Title: Cupriavidus necator H16_A1520 ABC-type transporter, periplasmic component: HAAT family

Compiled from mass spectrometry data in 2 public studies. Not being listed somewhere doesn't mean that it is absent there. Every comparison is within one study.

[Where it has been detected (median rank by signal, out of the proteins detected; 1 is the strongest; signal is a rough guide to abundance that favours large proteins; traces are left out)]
  cultured cells  #720 of 3100 (2 studies, 120 to 1300)

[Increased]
  Cupriavidus necator H16 strain 2071 autotrophic cultures; 5% CO2 vs 0.05% CO2: 5.9x (n=3)

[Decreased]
  Cupriavidus necator H16 cells from substrate-limited chemostats; dilution rate 0.25 per h vs 0.05 per h, both fructose-limited: 5.9x (n=4)
  Cupriavidus necator H16 cells from substrate-limited chemostats; dilution rate 0.25 per h vs 0.05 per h, both formate-limited: 5.1x (n=4)